# Plasma sterols in human cirrhosis compared with normal liver histology

Plasma was collected during surgery from adults with biopsy-confirmed cirrhosis and from adults with normal liver histology. Sterols and oxysterols were quantified by targeted mass spectrometry. CYP7A1 converts cholesterol to 7alpha-hydroxycholesterol, which HSD3B7 then converts to 7alpha-hydroxy-4-cholesten-3-one, and plasma levels of the latter are a standard readout of hepatic bile-acid synthesis.

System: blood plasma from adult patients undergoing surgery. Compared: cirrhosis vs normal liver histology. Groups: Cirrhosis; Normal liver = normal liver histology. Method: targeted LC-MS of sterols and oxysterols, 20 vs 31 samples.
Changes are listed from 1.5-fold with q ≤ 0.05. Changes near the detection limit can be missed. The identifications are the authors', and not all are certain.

Of 31 compounds tested, 3 were higher and 4 lower in “Cirrhosis” than in “Normal liver”.

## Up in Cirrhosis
6alpha-Hydroxycholestanol: 1.9×, q=0.04; Sitosterol: 1.9×, q=0.05; Stigmastanol: 1.8×, q=0.05.

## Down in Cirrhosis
7alpha-Hydroxy-3-oxo-4-cholestene: 5.8×, q=0.01; 14-Demethyl-14-dehydrolanosterol: 3.7×, q=0.003; 7alpha-Hydroxycholesterol: 2.4×, q=0.02; Cholesterol: 1.6×, q=0.01.

The largest fall is in 7alpha-hydroxy-4-cholesten-3-one, with 7alpha-hydroxycholesterol also lower, pointing to reduced bile-acid synthesis in the cirrhotic liver. The dietary plant sterols sitosterol and stigmastanol are higher, consistent with reduced biliary clearance, and cholesterol is lower. Cirrhotic patients may also differ from controls in nutrition, medication and type of surgery.